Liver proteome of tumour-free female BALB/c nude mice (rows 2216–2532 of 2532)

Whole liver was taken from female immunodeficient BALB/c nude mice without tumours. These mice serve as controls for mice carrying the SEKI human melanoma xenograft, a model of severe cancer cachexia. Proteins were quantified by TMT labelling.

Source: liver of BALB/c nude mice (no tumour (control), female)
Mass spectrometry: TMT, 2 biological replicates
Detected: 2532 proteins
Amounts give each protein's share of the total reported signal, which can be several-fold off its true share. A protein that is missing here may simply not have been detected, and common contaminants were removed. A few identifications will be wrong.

Gpcpd1 (Glycerophosphocholine phosphodiesterase GPCPD1) [Q8C0L9]: 11 ppm; Ckap4 (Cytoskeleton-associated protein 4) [Q8BMK4]: 11 ppm; Esyt1 (Extended synaptotagmin-1) [Q3U7R1]: 11 ppm; Emc8 (ER membrane protein complex subunit 8) [O70378]: 11 ppm; Ap3b1 (AP-3 complex subunit beta-1) [Q9Z1T1]: 11 ppm; Atxn2l (Ataxin-2-like protein) [Q7TQH0]: 11 ppm; Sf1 (Splicing factor 1) [Q64213]: 11 ppm; Spart (Spartin) [Q8R1X6]: 11 ppm; Arfip1 (Arfaptin-1) [G5E8V9]: 11 ppm; Csk (Tyrosine-protein kinase CSK) [P41241]: 11 ppm; Rprd1b (Regulation of nuclear pre-mRNA domain-containing protein 1B) [Q9CSU0]: 11 ppm; Rap1gds1 (Rap1 GTPase-GDP dissociation stimulator 1) [E9Q912]: 11 ppm; Cdipt (CDP-diacylglycerol--inositol 3-phosphatidyltransferase) [Q8VDP6]: 11 ppm; Myh14 (Myosin-14) [Q6URW6]: 11 ppm; Pex6 (Peroxisomal ATPase PEX6) [Q99LC9]: 11 ppm; Uba5 (Ubiquitin-like modifier-activating enzyme 5) [Q8VE47]: 11 ppm.
Helz2 (3'-5' exoribonuclease HELZ2) [E9QAM5]: 11 ppm; Commd8 (COMM domain-containing protein 8) [Q9CZG3]: 10 ppm; C8g (Complement component C8 gamma chain) [Q8VCG4]: 10 ppm; Ppm1f (Protein phosphatase 1F) [Q8CGA0]: 10 ppm; Adsl (Adenylosuccinate lyase) [P54822]: 10 ppm; Dnajc10 (DnaJ homolog subfamily C member 10) [Q9DC23]: 10 ppm; Ptpn11 (Tyrosine-protein phosphatase non-receptor type 11) [P35235]: 10 ppm; Chmp2a (Charged multivesicular body protein 2a) [Q9DB34]: 10 ppm; Mtor (Serine/threonine-protein kinase mTOR) [Q9JLN9]: 10 ppm; Prpsap1 (Phosphoribosyl pyrophosphate synthase-associated protein 1) [Q9D0M1]: 10 ppm; Pi4k2a (Phosphatidylinositol 4-kinase type 2-alpha) [Q2TBE6]: 10 ppm; Col4a2 (Collagen alpha-2(IV) chain) [P08122]: 10 ppm; Nln (Neurolysin, mitochondrial) [Q91YP2]: 10 ppm; Snx1 (Sorting nexin-1) [Q9WV80]: 10 ppm; Alg3 (Dol-P-Man:Man(5)GlcNAc(2)-PP-Dol alpha-1,3-mannosyltransferase) [Q8K2A8]: 10 ppm; Abcb4 (Phosphatidylcholine translocator ABCB4) [P21440]: 10 ppm.
Mrpl39 (Large ribosomal subunit protein mL39) [Q9JKF7]: 10 ppm; Setd3 (Actin-histidine N-methyltransferase) [Q91WC0]: 10 ppm; Slmap (Sarcolemmal membrane-associated protein) [Q3URD3]: 10 ppm; Tom1 (Target of Myb1 membrane trafficking protein) [O88746]: 10 ppm; Scamp1 (Secretory carrier-associated membrane protein 1) [Q8K021]: 9.9 ppm; Usp15 (Ubiquitin carboxyl-terminal hydrolase 15) [Q8R5H1]: 9.9 ppm; Snx7 (Sorting nexin-7) [Q9CY18]: 9.9 ppm; Asrgl1 (Isoaspartyl peptidase/L-asparaginase) [Q8C0M9]: 9.9 ppm; Cxadr (Coxsackievirus and adenovirus receptor homolog) [P97792]: 9.9 ppm; Pfkm (ATP-dependent 6-phosphofructokinase, muscle type) [P47857]: 9.9 ppm; Ppil1 (Peptidyl-prolyl cis-trans isomerase-like 1) [Q9D0W5]: 9.8 ppm; Ruvbl2 (RuvB-like 2) [Q9WTM5]: 9.8 ppm; Col4a1 (Collagen alpha-1(IV) chain) [P02463]: 9.8 ppm; Ssrp1 (FACT complex subunit SSRP1) [Q08943]: 9.8 ppm; Inf2 (Inverted formin-2) [Q0GNC1]: 9.6 ppm; Uba3 (NEDD8-activating enzyme E1 catalytic subunit) [Q8C878]: 9.6 ppm.
Gosr2 (Golgi SNAP receptor complex member 2) [O35166]: 9.5 ppm; Rars2 (Probable arginine--tRNA ligase, mitochondrial) [Q3U186]: 9.5 ppm; Ado (2-aminoethanethiol dioxygenase) [Q6PDY2]: 9.5 ppm; Cept1 (Choline/ethanolaminephosphotransferase 1) [Q8BGS7]: 9.4 ppm; Golga2 (Golgin subfamily A member 2) [Q921M4]: 9.4 ppm; Pfdn5 (Prefoldin subunit 5) [Q9WU28]: 9.4 ppm; Bag6 (Large proline-rich protein BAG6) [Q9Z1R2]: 9.4 ppm; Rab8b (Ras-related protein Rab-8B) [P61028]: 9.3 ppm; Clptm1 (Putative lipid scramblase CLPTM1) [Q8VBZ3]: 9.3 ppm; Abca1 (Phospholipid-transporting ATPase ABCA1) [P41233]: 9.2 ppm; Emc4 (ER membrane protein complex subunit 4) [Q9CZX9]: 9.2 ppm; Ca5b (Carbonic anhydrase 5B, mitochondrial) [Q9QZA0]: 9.2 ppm; Rmnd1 (Required for meiotic nuclear division protein 1 homolog) [Q8CI78]: 9.2 ppm; Acsl4 (Long-chain-fatty-acid--CoA ligase 4) [Q9QUJ7]: 9.2 ppm; Serpina10 (Protein Z-dependent protease inhibitor) [Q8R121]: 9.2 ppm; Sart3 (Spliceosome associated factor 3, U4/U6 recycling protein) [Q9JLI8]: 9.2 ppm.
Nup160 (Nuclear pore complex protein Nup160) [Q9Z0W3]: 9.1 ppm; Commd7 (COMM domain-containing protein 7) [Q8BG94]: 9.1 ppm; Bsdc1 (BSD domain-containing protein 1) [Q80Y55]: 9.1 ppm; Babam2 (BRISC and BRCA1-A complex member 2) [Q8K3W0]: 9.1 ppm; Afg1l (AFG1-like ATPase) [Q3V384]: 9.1 ppm; Coa6 (Cytochrome c oxidase assembly factor 6 homolog) [Q8BGD8]: 9 ppm; B4galt1 (Beta-1,4-galactosyltransferase 1) [P15535]: 9 ppm; Kpna3 (Importin subunit alpha-4) [O35344]: 8.9 ppm; Dtx3l (E3 ubiquitin-protein ligase DTX3L) [Q3UIR3]: 8.8 ppm; S100a1 (Protein S100-A1) [P56565]: 8.8 ppm; Numa1 (Nuclear mitotic apparatus protein 1) [E9Q7G0]: 8.8 ppm; Mcat (Malonyl-CoA-acyl carrier protein transacylase, mitochondrial) [Q8R3F5]: 8.7 ppm; Tuba8 (Tubulin alpha-8 chain) [Q9JJZ2]: 8.7 ppm; Ostf1 (Osteoclast-stimulating factor 1) [Q62422]: 8.7 ppm; Slc35d1 (Nucleotide sugar transporter SLC35D1) [A2AKQ0]: 8.7 ppm; Aspscr1 (Tether containing UBX domain for GLUT4) [Q8VBT9]: 8.6 ppm.
Tpr (Nucleoprotein TPR) [F6ZDS4]: 8.6 ppm; Prkra (Interferon-inducible double-stranded RNA-dependent protein kinase activator A) [Q9WTX2]: 8.5 ppm; Cpped1 (Serine/threonine-protein phosphatase CPPED1) [Q8BFS6]: 8.5 ppm; Q9CYS6 (Uncharacterized protein C2orf72 homolog): 8.5 ppm; Fbxo22 (F-box only protein 22) [Q78JE5]: 8.5 ppm; Ptrhd1 (Putative peptidyl-tRNA hydrolase PTRHD1) [D3Z4S3]: 8.4 ppm; Raly (RNA-binding protein Raly) [Q64012]: 8.4 ppm; Map2k3 (Dual specificity mitogen-activated protein kinase kinase 3) [O09110]: 8.4 ppm; Mpeg1 (Macrophage-expressed gene 1 protein) [A1L314]: 8.4 ppm; Lrrfip1 (Leucine-rich repeat flightless-interacting protein 1) [Q3UZ39]: 8.3 ppm; Adpgk (ADP-dependent glucokinase) [Q8VDL4]: 8.3 ppm; Nhlrc2 (NHL repeat-containing protein 2) [Q8BZW8]: 8.2 ppm; Ptpn6 (Tyrosine-protein phosphatase non-receptor type 6) [P29351]: 8.2 ppm; Xpo7 (Exportin-7) [Q9EPK7]: 8.1 ppm; Srp19 (Signal recognition particle 19 kDa protein) [Q9D7A6]: 7.9 ppm; Gpat3 (Glycerol-3-phosphate acyltransferase 3) [Q8C0N2]: 7.9 ppm.
Mvk (Mevalonate kinase) [Q9R008]: 7.9 ppm; Nedd8 (Ubiquitin-like protein NEDD8) [P29595]: 7.8 ppm; Yap1 (Transcriptional coactivator YAP1) [P46938]: 7.8 ppm; Ezr (Ezrin) [P26040]: 7.7 ppm; Nceh1 (Neutral cholesterol ester hydrolase 1) [Q8BLF1]: 7.7 ppm; Xrcc6 (X-ray repair cross-complementing protein 6) [P23475]: 7.7 ppm; Gnb1 (Guanine nucleotide-binding protein G(I)/G(S)/G(T) subunit beta-1) [P62874]: 7.6 ppm; Ldlr (Low-density lipoprotein receptor) [P35951]: 7.6 ppm; Tmem82 (Transmembrane protein 82) [Q8R115]: 7.6 ppm; Pex3 (Peroxisomal biogenesis factor 3) [Q9QXY9]: 7.5 ppm; Usp19 (Ubiquitin carboxyl-terminal hydrolase 19) [Q3UJD6]: 7.4 ppm; Eloa (Elongin-A) [Q8CB77]: 7.4 ppm; Mrps26 (Small ribosomal subunit protein mS26) [Q80ZS3]: 7.4 ppm; Cgnl1 (Cingulin-like protein 1) [Q6AW69]: 7.3 ppm; Tpd52 (Tumor protein D52) [Q62393]: 7.3 ppm; Sdsl (Serine dehydratase-like) [Q8R238]: 7.2 ppm.
Os9 (Protein OS-9) [Q8K2C7]: 7.2 ppm; Nhp2 (H/ACA ribonucleoprotein complex subunit 2) [Q9CRB2]: 7.1 ppm; Mrpl10 (Large ribosomal subunit protein uL10m) [Q3TBW2]: 7.1 ppm; Tango2 (Transport and Golgi organization 2 homolog) [P54797]: 7.1 ppm; Chkb (Choline/ethanolamine kinase) [O55229]: 7.1 ppm; Pdap1 (28 kDa heat- and acid-stable phosphoprotein) [Q3UHX2]: 7.1 ppm; Scamp3 (Secretory carrier-associated membrane protein 3) [O35609]: 7 ppm; Ppp2r2a (Serine/threonine-protein phosphatase 2A 55 kDa regulatory subunit B alpha isoform) [Q6P1F6]: 7 ppm; Mrpl28 (Large ribosomal subunit protein bL28m) [Q9D1B9]: 7 ppm; Anp32e (Acidic leucine-rich nuclear phosphoprotein 32 family member E) [P97822]: 7 ppm; Farp1 (FERM, ARHGEF and pleckstrin domain-containing protein 1) [F8VPU2]: 7 ppm; Mat2a (S-adenosylmethionine synthase isoform type-2) [Q3THS6]: 7 ppm; Ilf3 (Interleukin enhancer-binding factor 3) [Q9Z1X4]: 6.9 ppm; Vps28 (Vacuolar protein sorting-associated protein 28 homolog) [Q9D1C8]: 6.9 ppm; Hnrnpll (Heterogeneous nuclear ribonucleoprotein L-like) [Q921F4]: 6.9 ppm; Haus5 (HAUS augmin-like complex subunit 5) [Q9D786]: 6.8 ppm.
Fkbp15 (FK506-binding protein 15) [Q6P9Q6]: 6.8 ppm; Spag9 (C-Jun-amino-terminal kinase-interacting protein 4) [Q58A65]: 6.8 ppm; Tapt1 (Transmembrane anterior posterior transformation protein 1) [Q4VBD2]: 6.7 ppm; Rbbp7 (Histone-binding protein RBBP7) [Q60973]: 6.7 ppm; Abca8a (ABC-type organic anion transporter ABCA8A) [Q8K442]: 6.7 ppm; Bin2 (Bridging integrator 2) [D3Z6Q9]: 6.7 ppm; Dync1li1 (Cytoplasmic dynein 1 light intermediate chain 1) [Q8R1Q8]: 6.7 ppm; Papss1 (Bifunctional 3'-phosphoadenosine 5'-phosphosulfate synthase 1) [Q60967]: 6.7 ppm; G6pdx (Glucose-6-phosphate 1-dehydrogenase X) [Q00612]: 6.6 ppm; Sdr39u1 (Epimerase family protein SDR39U1) [Q5M8N4]: 6.6 ppm; Ptgs1 (Prostaglandin G/H synthase 1) [P22437]: 6.6 ppm; Yipf5 (Protein YIPF5) [Q9EQQ2]: 6.6 ppm; Exosc4 (Exosome complex component RRP41) [Q921I9]: 6.6 ppm; Dpy19l1 (Protein C-mannosyl-transferase DPY19L1) [A6X919]: 6.5 ppm; Mrpl1 (Large ribosomal subunit protein uL1m) [Q99N96]: 6.5 ppm; Stat2 (Signal transducer and activator of transcription 2) [Q9WVL2]: 6.4 ppm.
Eif4g3 (Eukaryotic translation initiation factor 4 gamma 3) [Q80XI3]: 6.4 ppm; Farp2 (FERM, ARHGEF and pleckstrin domain-containing protein 2) [Q91VS8]: 6.4 ppm; Alg2 (Alpha-1,3/1,6-mannosyltransferase ALG2) [Q9DBE8]: 6.3 ppm; Phlda1 (Pleckstrin homology-like domain family A member 1) [Q62392]: 6.3 ppm; Pnkd (Probable thioesterase PNKD) [Q69ZP3]: 6.3 ppm; Klhdc4 (Kelch domain-containing protein 4) [Q921I2]: 6.3 ppm; Fhit (Bis(5'-adenosyl)-triphosphatase) [O89106]: 6.2 ppm; Chuk (Inhibitor of nuclear factor kappa-B kinase subunit alpha) [Q60680]: 6.2 ppm; RtcA (RNA 3'-terminal phosphate cyclase) [Q9D7H3]: 6.2 ppm; Akr1c18 (Aldo-keto reductase family 1 member C18) [Q8K023]: 6.2 ppm; Ccdc22 (Coiled-coil domain-containing protein 22) [Q9JIG7]: 6.1 ppm; Mrpl21 (Large ribosomal subunit protein bL21m) [Q9D1N9]: 6.1 ppm; Iap (IgE-binding protein) [P03975]: 6 ppm; Dgat1 (Diacylglycerol O-acyltransferase 1) [Q9Z2A7]: 6 ppm; Ccar2 (Cell cycle and apoptosis regulator protein 2) [Q8VDP4]: 6 ppm; Nasp (Nuclear autoantigenic sperm protein) [Q99MD9]: 6 ppm.
Rras (Ras-related protein R-Ras) [P10833]: 6 ppm; Atp6v1d (V-type proton ATPase subunit D) [P57746]: 6 ppm; Myo1d (Unconventional myosin-Id) [Q5SYD0]: 5.9 ppm; Col1a1 (Collagen alpha-1(I) chain) [P11087]: 5.9 ppm; Bin1 (Myc box-dependent-interacting protein 1) [O08539]: 5.9 ppm; Gba1 (Lysosomal acid glucosylceramidase) [P17439]: 5.9 ppm; Eif2d (Eukaryotic translation initiation factor 2D) [Q61211]: 5.9 ppm; Acox3 (Peroxisomal acyl-coenzyme A oxidase 3) [Q9EPL9]: 5.8 ppm; Abcf3 (ATP-binding cassette sub-family F member 3) [Q8K268]: 5.8 ppm; Drg2 (Developmentally-regulated GTP-binding protein 2) [Q9QXB9]: 5.7 ppm; Nmi (N-myc-interactor) [O35309]: 5.7 ppm; Ythdf2 (YTH domain-containing family protein 2) [Q91YT7]: 5.7 ppm; Tapbpl (Tapasin-related protein) [Q8VD31]: 5.7 ppm; Masp1 (Mannan-binding lectin serine protease 1) [P98064]: 5.6 ppm; Tollip (Toll-interacting protein) [Q9QZ06]: 5.6 ppm; Ybx3 (Y-box-binding protein 3) [Q9JKB3]: 5.6 ppm.
Usp47 (Ubiquitin carboxyl-terminal hydrolase 47) [Q8BY87]: 5.5 ppm; Sec23ip (SEC23-interacting protein) [Q6NZC7]: 5.5 ppm; Nup62 (Nuclear pore glycoprotein p62) [Q63850]: 5.5 ppm; Ftsj3 (pre-rRNA 2'-O-ribose RNA methyltransferase FTSJ3) [Q9DBE9]: 5.5 ppm; Ca14 (Carbonic anhydrase 14) [Q9WVT6]: 5.4 ppm; Safb (Scaffold attachment factor B1) [D3YXK2]: 5.4 ppm; Eps8l2 (Epidermal growth factor receptor kinase substrate 8-like protein 2) [Q99K30]: 5.4 ppm; Hdgfl2 (Hepatoma-derived growth factor-related protein 2) [Q3UMU9]: 5.4 ppm; Gspt2 (Eukaryotic peptide chain release factor GTP-binding subunit ERF3B) [Q149F3]: 5.3 ppm; Septin6 (Septin-6) [Q9R1T4]: 5.3 ppm; Ddx39a (ATP-dependent RNA helicase DDX39A) [Q8VDW0]: 5.3 ppm; Rdh14 (Retinol dehydrogenase 14) [Q9ERI6]: 5.3 ppm; Erc1 (ELKS/Rab6-interacting/CAST family member 1) [Q99MI1]: 5.3 ppm; Orm3 (Alpha-1-acid glycoprotein 3) [Q63805]: 5.2 ppm; Pygb (Glycogen phosphorylase, brain form) [Q8CI94]: 5.2 ppm; Rapgef4 (Rap guanine nucleotide exchange factor 4) [Q9EQZ6]: 5.2 ppm.
Cdh1 (Cadherin-1) [P09803]: 5.2 ppm; Igbp1 (Immunoglobulin-binding protein 1) [Q61249]: 5.1 ppm; St3gal5 (Lactosylceramide alpha-2,3-sialyltransferase) [O88829]: 5.1 ppm; Cds2 (Phosphatidate cytidylyltransferase 2) [Q99L43]: 5.1 ppm; Gripap1 (GRIP1-associated protein 1) [Q8VD04]: 5.1 ppm; Sri (Sorcin) [Q6P069]: 5.1 ppm; Gna11 (Guanine nucleotide-binding protein subunit alpha-11) [P21278]: 5 ppm; Atxn2 (Ataxin-2) [O70305]: 5 ppm; Hectd1 (E3 ubiquitin-protein ligase HECTD1) [Q69ZR2]: 4.9 ppm; Nras (GTPase NRas) [P08556]: 4.8 ppm; Ndufaf2 (NADH dehydrogenase [ubiquinone] 1 alpha subcomplex assembly factor 2) [Q59J78]: 4.8 ppm; Xrcc5 (X-ray repair cross-complementing protein 5) [P27641]: 4.8 ppm; Mvd (Diphosphomevalonate decarboxylase) [Q99JF5]: 4.8 ppm; Tmed1 (Transmembrane emp24 domain-containing protein 1) [Q3V009]: 4.6 ppm; Pigs (GPI-anchor transamidase component PIGS) [Q6PD26]: 4.6 ppm; Nufip2 (FMR1-interacting protein NUFIP2) [Q5F2E7]: 4.5 ppm.
Tubal3 (Tubulin alpha chain-like 3) [Q3UX10]: 4.5 ppm; Ranbp2 (E3 SUMO-protein ligase RanBP2) [Q9ERU9]: 4.5 ppm; Armc1 (Armadillo repeat-containing protein 1) [Q9D7A8]: 4.5 ppm; Gigyf2 (GRB10-interacting GYF protein 2) [Q6Y7W8]: 4.5 ppm; Cast (Calpastatin) [P51125]: 4.5 ppm; Tmod1 (Tropomodulin-1) [P49813]: 4.4 ppm; Rap1b (Ras-related protein Rap-1b) [Q99JI6]: 4.4 ppm; Stxbp3 (Syntaxin-binding protein 3) [Q60770]: 4.3 ppm; Stat5b (Signal transducer and activator of transcription 5B) [P42232]: 4.3 ppm; Hypk (Huntingtin-interacting protein K) [Q9CR41]: 4.3 ppm; Slc38a10 (Solute carrier family 38 member 10) [Q5I012]: 4.3 ppm; Itga5 (Integrin alpha-5) [P11688]: 4.2 ppm; Ppp2r5e (Serine/threonine-protein phosphatase 2A 56 kDa regulatory subunit epsilon isoform) [Q61151]: 4.2 ppm; Nrbp1 (Nuclear receptor-binding protein) [Q99J45]: 4.2 ppm; Slc39a14 (Metal cation symporter ZIP14) [Q75N73]: 4.2 ppm; Rhog (Rho-related GTP-binding protein RhoG) [P84096]: 4.1 ppm.
Aldh1a3 (Retinaldehyde dehydrogenase 3) [Q9JHW9]: 4 ppm; Ubr4 (E3 ubiquitin-protein ligase UBR4) [A2AN08]: 4 ppm; Rbm15 (RNA-binding protein 15) [Q0VBL3]: 3.9 ppm; Vcpip1 (Deubiquitinating protein VCPIP1) [Q8CDG3]: 3.8 ppm; Mrpl40 (Large ribosomal subunit protein mL40) [Q9Z2Q5]: 3.8 ppm; Ndrg1 (Protein NDRG1) [Q62433]: 3.8 ppm; Tgfbi (Transforming growth factor-beta-induced protein ig-h3) [P82198]: 3.8 ppm; Tmem176b (Transmembrane protein 176B) [Q9R1Q6]: 3.8 ppm; Npc2 (NPC intracellular cholesterol transporter 2) [Q9Z0J0]: 3.8 ppm; Eif4e2 (Eukaryotic translation initiation factor 4E type 2) [Q8BMB3]: 3.7 ppm; Ckb (Creatine kinase B-type) [Q04447]: 3.7 ppm; Agmo (Alkylglycerol monooxygenase) [Q8BS35]: 3.6 ppm; Smc1a (Structural maintenance of chromosomes protein 1A) [Q9CU62]: 3.6 ppm; Npepps (Puromycin-sensitive aminopeptidase) [Q11011]: 3.6 ppm; Ifih1 (Interferon-induced helicase C domain-containing protein 1) [Q8R5F7]: 3.6 ppm; Sdf2l1 (Stromal cell-derived factor 2-like protein 1) [Q9ESP1]: 3.4 ppm.
Ank1 (Ankyrin-1) [Q02357]: 3.4 ppm; Kif13a (Kinesin-like protein KIF13A) [Q9EQW7]: 3.4 ppm; Fam98b (Protein FAM98B) [Q80VD1]: 3.4 ppm; Fadd (FAS-associated death domain protein) [Q61160]: 3.4 ppm; Map2k4 (Dual specificity mitogen-activated protein kinase kinase 4) [P47809]: 3.4 ppm; Xrn2 (5'-3' exoribonuclease 2) [Q9DBR1]: 3.3 ppm; Mylk (Myosin light chain kinase, smooth muscle) [Q6PDN3]: 3.2 ppm; Vav2 (Guanine nucleotide exchange factor VAV2) [Q60992]: 3.2 ppm; Tmem30b (Cell cycle control protein 50B) [Q8BHG3]: 3.2 ppm; Fam83h (Protein FAM83H) [Q148V8]: 3.2 ppm; Cnot1 (CCR4-NOT transcription complex subunit 1) [Q6ZQ08]: 3.2 ppm; Septin10 (Septin-10) [Q8C650]: 3.2 ppm; Luc7l3 (Luc7-like protein 3) [Q5SUF2]: 3.1 ppm; Tbc1d9b (TBC1 domain family member 9B) [Q5SVR0]: 3.1 ppm; Son (Protein SON) [Q9QX47]: 3.1 ppm; Stx5 (Syntaxin-5) [Q8K1E0]: 3.1 ppm.
Top2b (DNA topoisomerase 2-beta) [Q64511]: 3.1 ppm; Mtch1 (Mitochondrial carrier homolog 1) [Q791T5]: 2.9 ppm; Tgoln1 (Trans-Golgi network integral membrane protein 1) [Q62313]: 2.8 ppm; Cyp4a14 (Cytochrome P450 4A14) [O35728]: 2.8 ppm; Stxbp2 (Syntaxin-binding protein 2) [Q64324]: 2.7 ppm; Lancl1 (Glutathione S-transferase LANCL1) [O89112]: 2.7 ppm; Scrib (Protein scribble homolog) [Q80U72]: 2.7 ppm; Diaph1 (Protein diaphanous homolog 1) [O08808]: 2.7 ppm; Lrrc47 (Leucine-rich repeat-containing protein 47) [Q505F5]: 2.6 ppm; Usp24 (Ubiquitin carboxyl-terminal hydrolase 24) [B1AY13]: 2.6 ppm; Mta2 (Metastasis-associated protein MTA2) [Q9R190]: 2.6 ppm; Nrbp2 (Nuclear receptor-binding protein 2) [Q91V36]: 2.6 ppm; Agfg1 (Arf-GAP domain and FG repeat-containing protein 1) [Q8K2K6]: 2.5 ppm; Eif2s3y (Eukaryotic translation initiation factor 2 subunit 3, Y-linked) [Q9Z0N2]: 2.4 ppm; Nif3l1 (NIF3-like protein 1) [Q9EQ80]: 2.4 ppm; Kctd12 (BTB/POZ domain-containing protein KCTD12) [Q6WVG3]: 2.4 ppm.
Ugt3a1 (UDP-glucuronosyltransferase 3A1) [Q3UP75]: 2.3 ppm; Slc33a1 (Acetyl-coenzyme A transporter 1) [Q99J27]: 2.3 ppm; Tln2 (Talin-2) [Q71LX4]: 2.3 ppm; Pdcd4 (Programmed cell death protein 4) [Q61823]: 2.2 ppm; Septin4 (Septin-4) [P28661]: 2.2 ppm; Dsg2 (Desmoglein-2) [O55111]: 2.2 ppm; Dync1i2 (Cytoplasmic dynein 1 intermediate chain 2) [O88487]: 2.1 ppm; Hmox1 (Heme oxygenase 1) [P14901]: 2.1 ppm; Map2k1 (Dual specificity mitogen-activated protein kinase kinase 1) [P31938]: 2.1 ppm; Rdh13 (Retinol dehydrogenase 13) [Q8CEE7]: 2.1 ppm; Stub1 (E3 ubiquitin-protein ligase CHIP) [Q9WUD1]: 2 ppm; Eef1a2 (Elongation factor 1-alpha 2) [P62631]: 2 ppm; Xpnpep3 (Xaa-Pro aminopeptidase 3) [B7ZMP1]: 2 ppm; Ascc2 (Activating signal cointegrator 1 complex subunit 2) [Q91WR3]: 1.9 ppm; Nat8 (N-acetyltransferase 8) [Q9JIY7]: 1.9 ppm; Tubb3 (Tubulin beta-3 chain) [Q9ERD7]: 1.9 ppm.
Zfyve1 (Zinc finger FYVE domain-containing protein 1) [Q810J8]: 1.6 ppm; Ttc7a (Tetratricopeptide repeat protein 7A) [Q8BGB2]: 1.6 ppm; Ergic3 (Endoplasmic reticulum-Golgi intermediate compartment protein 3) [Q9CQE7]: 1.5 ppm; Apoa5 (Apolipoprotein A-V) [Q8C7G5]: 1.5 ppm; Ascc3 (Activating signal cointegrator 1 complex subunit 3) [E9PZJ8]: 1.4 ppm; Exosc7 (Exosome complex exonuclease RRP42) [Q9D0M0]: 1.4 ppm; Ehd4 (EH domain-containing protein 4) [Q9EQP2]: 1.4 ppm; Itpr2 (Inositol 1,4,5-trisphosphate-gated calcium channel ITPR2) [Q9Z329]: 1.3 ppm; Aimp2 (Aminoacyl tRNA synthase complex-interacting multifunctional protein 2) [Q8R010]: 1.3 ppm; Akap1 (A-kinase anchor protein 1, mitochondrial) [O08715]: 1.3 ppm; Man2c1 (Alpha-mannosidase 2C1) [Q91W89]: 1.3 ppm; Ckap5 (Cytoskeleton-associated protein 5) [A2AGT5]: 1.2 ppm; Supt16h (FACT complex subunit SPT16) [Q920B9]: 1.2 ppm; Atg4b (Cysteine protease ATG4B) [Q8BGE6]: 1.2 ppm; Ppp2r5a (Serine/threonine-protein phosphatase 2A 56 kDa regulatory subunit alpha isoform) [Q6PD03]: 1.2 ppm; Ehd2 (EH domain-containing protein 2) [Q8BH64]: 1.1 ppm.
Kank2 (KN motif and ankyrin repeat domain-containing protein 2) [Q8BX02]: 1.1 ppm; Cpne1 (Copine-1) [Q8C166]: 0.98 ppm; Pcyt1a (Choline-phosphate cytidylyltransferase A) [P49586]: 0.97 ppm; Kcmf1 (E3 ubiquitin-protein ligase KCMF1) [Q80UY2]: 0.96 ppm; Cirbp (Cold-inducible RNA-binding protein) [P60824]: 0.95 ppm; Ctif (CBP80/20-dependent translation initiation factor) [Q6PEE2]: 0.95 ppm; Mrpl9 (Large ribosomal subunit protein bL9m) [Q99N94]: 0.93 ppm; Fnta (Protein farnesyltransferase/geranylgeranyltransferase type-1 subunit alpha) [Q61239]: 0.91 ppm; Mup20 (Major urinary protein 20) [Q5FW60]: 0.84 ppm; Efl1 (Elongation factor-like GTPase 1) [Q8C0D5]: 0.69 ppm; Gatm (Glycine amidinotransferase, mitochondrial) [Q9D964]: 0.68 ppm; Orm2 (Alpha-1-acid glycoprotein 2) [P07361]: 0.61 ppm; Arfgap1 (ADP-ribosylation factor GTPase-activating protein 1) [Q9EPJ9]: 0.54 ppm.